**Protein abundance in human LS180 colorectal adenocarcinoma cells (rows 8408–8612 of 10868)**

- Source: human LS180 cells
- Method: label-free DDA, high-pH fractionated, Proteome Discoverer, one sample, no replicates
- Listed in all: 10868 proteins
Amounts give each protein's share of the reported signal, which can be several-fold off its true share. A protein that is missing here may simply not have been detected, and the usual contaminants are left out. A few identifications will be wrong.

rank	symbol	accession	name	share (ppm)
8408	TFDP2	Q14188	Transcription factor Dp-2	1.7
8409	TAF4B	Q92750	Transcription initiation factor TFIID subunit 4B	1.7
8410	BCL3	P20749	B-cell lymphoma 3 protein	1.7
8411	SNX29	Q8TEQ0	Sorting nexin-29	1.7
8412	PIK3CD	O00329	Phosphatidylinositol 4,5-bisphosphate 3-kinase catalytic subunit delta isoform	1.7
8413	KDM8	Q8N371	Bifunctional peptidase and arginyl-hydroxylase JMJD5	1.7
8414	EVL	Q9UI08	Ena/VASP-like protein	1.7
8415	ZC4H2	Q9NQZ6	Zinc finger C4H2 domain-containing protein	1.7
8416	NKD1	Q969G9	Protein naked cuticle homolog 1	1.7
8417	FRK	P42685	Tyrosine-protein kinase FRK	1.7
8418	ASB3	Q9Y575	Ankyrin repeat and SOCS box protein 3	1.7
8419	BBS2	Q9BXC9	BBSome complex member BBS2	1.7
8420	ARV1	Q9H2C2	Protein ARV1	1.7
8421	PCGF5	Q86SE9	Polycomb group RING finger protein 5	1.7
8422	CDKL1	Q00532	Cyclin-dependent kinase-like 1	1.7
8423	RMI2	Q96E14	RecQ-mediated genome instability protein 2	1.7
8424	MZT2A	Q6P582	Mitotic-spindle organizing protein 2A	1.7
8425	SLC39A4	Q6P5W5	Zinc transporter ZIP4	1.7
8426	TRPV4	Q9HBA0	Transient receptor potential cation channel subfamily V member 4	1.7
8427	TOX	O94900	Thymocyte selection-associated high mobility group box protein TOX	1.7
8428	UHMK1	Q8TAS1	Serine/threonine-protein kinase Kist	1.7
8429	DCBLD1	Q8N8Z6	Discoidin, CUB and LCCL domain-containing protein 1	1.7
8430	CHSY1	Q86X52	Chondroitin sulfate synthase 1	1.7
8431	TMEM185B	Q9H7F4	Transmembrane protein 185B	1.7
8432	SPIN2B	Q9BPZ2	Spindlin-2B	1.7
8433	ANTXR1	Q9H6X2	Anthrax toxin receptor 1	1.7
8434	ANO8	Q9HCE9	Anoctamin-8	1.7
8435	FIRRM	Q9NSG2	FIGNL1-interacting regulator of recombination and mitosis	1.7
8436	PIGH	Q14442	Phosphatidylinositol N-acetylglucosaminyltransferase subunit H	1.7
8437	SETD6	Q8TBK2	N-lysine methyltransferase SETD6	1.7
8438	TRIM44	Q96DX7	Tripartite motif-containing protein 44	1.7
8439	ZNF576	Q9H609	Zinc finger protein 576	1.7
8440	RNPEPL1	Q9HAU8	Aminopeptidase RNPEPL1	1.7
8441	RC3H2	Q9HBD1	Roquin-2	1.7
8442	ASB1	Q9Y576	Ankyrin repeat and SOCS box protein 1	1.7
8443	POLI	Q9UNA4	DNA polymerase iota	1.7
8444	TTC39B	Q5VTQ0	Tetratricopeptide repeat protein 39B	1.7
8445	PLCB2	Q00722	1-phosphatidylinositol 4,5-bisphosphate phosphodiesterase beta-2	1.7
8446	RBMS1	P29558	RNA-binding motif, single-stranded-interacting protein 1	1.7
8447	TCTN3	Q6NUS6	Tectonic-3	1.7
8448	HHIP	Q96QV1	Hedgehog-interacting protein	1.7
8449	HEXD	Q8WVB3	Hexosaminidase D	1.7
8450	IFIT3	O14879	Interferon-induced protein with tetratricopeptide repeats 3	1.7
8451	CEP63	Q96MT8	Centrosomal protein of 63 kDa	1.7
8452	PHETA1	Q8N4B1	Sesquipedalian-1	1.7
8453	DUSP4	Q13115	Dual specificity protein phosphatase 4	1.7
8454	CASTOR2	A6NHX0	Cytosolic arginine sensor for mTORC1 subunit 2	1.7
8455	MIER3	Q7Z3K6	Mesoderm induction early response protein 3	1.6
8456	SLC44A3	Q8N4M1	Choline transporter-like protein 3	1.6
8457	TTC14	Q96N46	Tetratricopeptide repeat protein 14	1.6
8458	KLF13	Q9Y2Y9	Krueppel-like factor 13	1.6
8459	SH3YL1	Q96HL8	SH3 domain-containing YSC84-like protein 1	1.6
8460	TAPBPL	Q9BX59	Tapasin-related protein	1.6
8461	SLC6A9	P48067	Sodium- and chloride-dependent glycine transporter 1	1.6
8462	SP140L	Q9H930	Nuclear body protein SP140-like protein	1.6
8463	PIP4P2	Q8N4L2	Type 2 phosphatidylinositol 4,5-bisphosphate 4-phosphatase	1.6
8464	CCDC92	Q53HC0	Coiled-coil domain-containing protein 92	1.6
8465	UBB	P0CG47	Polyubiquitin-B	1.6
8466	SAMD12	Q8N8I0	Sterile alpha motif domain-containing protein 12	1.6
8467	RASSF5	Q8WWW0	Ras association domain-containing protein 5	1.6
8468	CENPA	P49450	Histone H3-like centromeric protein A	1.6
8469	C11orf52	Q96A22	Uncharacterized protein C11orf52	1.6
8470	PKN3	Q6P5Z2	Serine/threonine-protein kinase N3	1.6
8471	RCBTB1	Q8NDN9	RCC1 and BTB domain-containing protein 1	1.6
8472	CXXC5	Q7LFL8	CXXC-type zinc finger protein 5	1.6
8473	ZNF816	Q0VGE8	Zinc finger protein 816	1.6
8474	DCLK2	Q8N568	Serine/threonine-protein kinase DCLK2	1.6
8475	MFSD4B	Q5TF39	Sodium-dependent glucose transporter 1	1.6
8476	LTBP4	Q8N2S1	Latent-transforming growth factor beta-binding protein 4	1.6
8477	FAM241B	Q96D05	Protein FAM241B	1.6
8478	AEBP2	Q6ZN18	Zinc finger protein AEBP2	1.6
8479	FOXC2	Q99958	Forkhead box protein C2	1.6
8480	SLC35F5	Q8WV83	Solute carrier family 35 member F5	1.6
8481	BTBD10	Q9BSF8	BTB/POZ domain-containing protein 10	1.6
8482	KLHDC2	Q9Y2U9	Kelch domain-containing protein 2	1.6
8483	RLBP1	P12271	Retinaldehyde-binding protein 1	1.6
8484	SGK1	O00141	Serine/threonine-protein kinase Sgk1	1.6
8485	FBN1	P35555	Fibrillin-1	1.6
8486	TCEA2	Q15560	Transcription elongation factor A protein 2	1.6
8487	MPDU1	O75352	Mannose-P-dolichol utilization defect 1 protein	1.6
8488	CEP112	Q8N8E3	Centrosomal protein of 112 kDa	1.6
8489	PRR11	Q96HE9	Proline-rich protein 11	1.6
8490	PALB2	Q86YC2	Partner and localizer of BRCA2	1.6
8491	ETV4	P43268	ETS translocation variant 4	1.6
8492	RNF6	Q9Y252	E3 ubiquitin-protein ligase RNF6	1.6
8493	HAAO	P46952	3-hydroxyanthranilate 3,4-dioxygenase	1.6
8494	R3HDM4	Q96D70	R3H domain-containing protein 4	1.6
8495	EPM2A	O95278	Laforin	1.6
8496	FBXO17	Q96EF6	F-box only protein 17	1.6
8497	PHYHIPL	Q96FC7	Phytanoyl-CoA hydroxylase-interacting protein-like	1.6
8498	TIMP2	P16035	Metalloproteinase inhibitor 2	1.6
8499	KLHL18	O94889	Kelch-like protein 18	1.6
8500	KLHL13	Q9P2N7	Kelch-like protein 13	1.6
8501	STXBP4	Q6ZWJ1	Syntaxin-binding protein 4	1.6
8502	TRMT12	Q53H54	tRNA wybutosine-synthesizing protein 2 homolog	1.6
8503	SLC6A6	P31641	Sodium- and chloride-dependent taurine transporter	1.6
8504	GALNT18	Q6P9A2	Polypeptide N-acetylgalactosaminyltransferase 18	1.6
8505	E2F5	Q15329	Transcription factor E2F5	1.6
8506	RILP	Q96NA2	Rab-interacting lysosomal protein	1.6
8507	SLC25A44	Q96H78	Solute carrier family 25 member 44	1.6
8508	MED11	Q9P086	Mediator of RNA polymerase II transcription subunit 11	1.6
8509	ODF2L	Q9ULJ1	Protein BCAP	1.6
8510	DTD2	Q96FN9	D-aminoacyl-tRNA deacylase 2	1.6
8511	PLEKHO1	Q53GL0	Pleckstrin homology domain-containing family O member 1	1.6
8512	SRGAP3	O43295	SLIT-ROBO Rho GTPase-activating protein 3	1.6
8513	ACTA1	P68133	Actin, alpha skeletal muscle	1.6
8514	RNF146	Q9NTX7	E3 ubiquitin-protein ligase RNF146	1.6
8515	ZEB2	O60315	Zinc finger E-box-binding homeobox 2	1.6
8516	CENPK	Q9BS16	Centromere protein K	1.6
8517	HSPB6	O14558	Heat shock protein beta-6	1.6
8518	NCR3LG1	Q68D85	Natural cytotoxicity triggering receptor 3 ligand 1	1.6
8519	C14orf119	Q9NWQ9	Uncharacterized protein C14orf119	1.6
8520	VAV3	Q9UKW4	Guanine nucleotide exchange factor VAV3	1.6
8521	SNX25	Q9H3E2	Sorting nexin-25	1.6
8522	PAGR1	Q9BTK6	PAXIP1-associated glutamate-rich protein 1	1.6
8523	ZNHIT1	O43257	Zinc finger HIT domain-containing protein 1	1.6
8524	RUBCNL	Q9H714	Protein associated with UVRAG as autophagy enhancer	1.6
8525	CTDSP2	O14595	Carboxy-terminal domain RNA polymerase II polypeptide A small phosphatase 2	1.6
8526	PEX11G	Q96HA9	Peroxisomal membrane protein 11C	1.6
8527	SLC27A6	Q9Y2P4	Long-chain fatty acid transport protein 6	1.6
8528	GUCD1	Q96NT3	Protein GUCD1	1.6
8529	ZFP64	Q9NTW7	Zinc finger protein 64	1.5
8530	SLC7A6	Q92536	Y+L amino acid transporter 2	1.5
8531	CAPN8	A6NHC0	Calpain-8	1.5
8532	KMT5B	Q4FZB7	Histone-lysine N-methyltransferase KMT5B	1.5
8533	FANCF	Q9NPI8	Fanconi anemia group F protein	1.5
8534	CPNE8	Q86YQ8	Copine-8	1.5
8535	E2F6	O75461	Transcription factor E2F6	1.5
8536	HBP1	O60381	HMG box-containing protein 1	1.5
8537	ZNF823	P16415	Zinc finger protein 823	1.5
8538	SUMF1	Q8NBK3	Formylglycine-generating enzyme	1.5
8539	PIGN	O95427	GPI ethanolamine phosphate transferase 1	1.5
8540	ADGRA3	Q8IWK6	Adhesion G protein-coupled receptor A3	1.5
8541	GSTM2	P28161	Glutathione S-transferase Mu 2	1.5
8542	PIGW	Q7Z7B1	Glucosaminyl-phosphatidylinositol-acyltransferase PIGW	1.5
8543	PDZD2	O15018	PDZ domain-containing protein 2	1.5
8544	DNAJB9	Q9UBS3	DnaJ homolog subfamily B member 9	1.5
8545	TRABD2A	Q86V40	Metalloprotease TIKI1	1.5
8546	REEP1	Q9H902	Receptor expression-enhancing protein 1	1.5
8547	TMEM161B	Q8NDZ6	Transmembrane protein 161B	1.5
8548	ERAP2	Q6P179	Endoplasmic reticulum aminopeptidase 2	1.5
8549	DENND5B	Q6ZUT9	DENN domain-containing protein 5B	1.5
8550	TMEM51	Q9NW97	Transmembrane protein 51	1.5
8551	RFTN1	Q14699	Raftlin	1.5
8552	FURIN	P09958	Furin	1.5
8553	NNMT	P40261	Nicotinamide N-methyltransferase	1.5
8554	HSD3B7	Q9H2F3	3 beta-hydroxysteroid dehydrogenase type 7	1.5
8555	RNF41	Q9H4P4	E3 ubiquitin-protein ligase NRDP1	1.5
8556	GNB5	O14775	Guanine nucleotide-binding protein subunit beta-5	1.5
8557	PPARD	Q03181	Peroxisome proliferator-activated receptor delta	1.5
8558	ZBTB44	Q8NCP5	Zinc finger and BTB domain-containing protein 44	1.5
8559	SP6	Q3SY56	Transcription factor Sp6	1.5
8560	KIF21B	O75037	Kinesin-like protein KIF21B	1.5
8561	LARP6	Q9BRS8	La-related protein 6	1.5
8562	RNF17	Q9BXT8	RING finger protein 17	1.5
8563	BBS1	Q8NFJ9	BBSome complex member BBS1	1.5
8564	VAMP4	O75379	Vesicle-associated membrane protein 4	1.5
8565	DHDDS	Q86SQ9	Dehydrodolichyl diphosphate synthase complex subunit DHDDS	1.5
8566	PSD4	Q8NDX1	PH and SEC7 domain-containing protein 4	1.5
8567	C2CD3	Q4AC94	C2 domain-containing protein 3	1.5
8568	ZNF335	Q9H4Z2	Zinc finger protein 335	1.5
8569	WWTR1	Q9GZV5	WW domain-containing transcription regulator protein 1	1.5
8570	ZNG1C	Q5JTY5	Zinc-regulated GTPase metalloprotein activator 1C	1.5
8571	EP400P1	Q6ZTU2	Putative EP400-like protein	1.5
8572	SUV39H2	Q9H5I1	Histone-lysine N-methyltransferase SUV39H2	1.5
8573	TLE4	Q04727	Transducin-like enhancer protein 4	1.5
8574	PTTG1	O95997	Securin	1.5
8575	ZXDC	Q2QGD7	Zinc finger protein ZXDC	1.5
8576	CPEB4	Q17RY0	Cytoplasmic polyadenylation element-binding protein 4	1.5
8577	SCLT1	Q96NL6	Sodium channel and clathrin linker 1	1.5
8578	HLA-C	P10321	HLA class I histocompatibility antigen, C alpha chain	1.5
8579	KRCC1	Q9NPI7	Lysine-rich coiled-coil protein 1	1.5
8580	TTC39A	Q5SRH9	Tetratricopeptide repeat protein 39A	1.5
8581	CDK14	O94921	Cyclin-dependent kinase 14	1.5
8582	GALNT16	Q8N428	Polypeptide N-acetylgalactosaminyltransferase 16	1.5
8583	ABCA1	O95477	Phospholipid-transporting ATPase ABCA1	1.5
8584	WIPI1	Q5MNZ9	WD repeat domain phosphoinositide-interacting protein 1	1.5
8585	ZNF200	P98182	Zinc finger protein 200	1.5
8586	SLC66A2	Q8N2U9	Solute carrier family 66 member 2	1.5
8587	MEST	Q5EB52	Mesoderm-specific transcript homolog protein	1.5
8588	METTL21A	Q8WXB1	Protein N-lysine methyltransferase METTL21A	1.5
8589	IL13RA1	P78552	Interleukin-13 receptor subunit alpha-1	1.5
8590	ZSCAN31	Q96LW9	Zinc finger and SCAN domain-containing protein 31	1.5
8591	MFAP3	P55082	Microfibril-associated glycoprotein 3	1.5
8592	MAFG	O15525	Transcription factor MafG	1.5
8593	DOP1A	Q5JWR5	Protein DOP1A	1.5
8594	NACAD	O15069	NAC-alpha domain-containing protein 1	1.5
8595	PXDC1	Q5TGL8	PX domain-containing protein 1	1.5
8596	POT1	Q9NUX5	Protection of telomeres protein 1	1.5
8597	DPF1	Q92782	Zinc finger protein neuro-d4	1.5
8598	WHAMM	Q8TF30	WASP homolog-associated protein with actin, membranes and microtubules	1.5
8599	SNAPC1	Q16533	snRNA-activating protein complex subunit 1	1.5
8600	CNNM1	Q9NRU3	Metal transporter CNNM1	1.5
8601	GGT5	P36269	Glutathione hydrolase 5 proenzyme	1.5
8602	SH3RF2	Q8TEC5	E3 ubiquitin-protein ligase SH3RF2	1.5
8603	DMRT1	Q9Y5R6	Doublesex- and mab-3-related transcription factor 1	1.5
8604	ARHGAP31	Q2M1Z3	Rho GTPase-activating protein 31	1.5
8605	CLCN6	P51797	H(+)/Cl(-) exchange transporter 6	1.5
8606	GPAT2	Q6NUI2	Glycerol-3-phosphate acyltransferase 2, mitochondrial	1.4
8607	MTRFR	Q9H3J6	Mitochondrial translation release factor in rescue	1.4
8608	SLCO3A1	Q9UIG8	Solute carrier organic anion transporter family member 3A1	1.4
8609	FAM131B	Q86XD5	Protein FAM131B	1.4
8610	GUCY2C	P25092	Guanylyl cyclase C	1.4
8611	WDR53	Q7Z5U6	WD repeat-containing protein 53	1.4
8612	CCSER2	Q9H7U1	Serine-rich coiled-coil domain-containing protein 2	1.4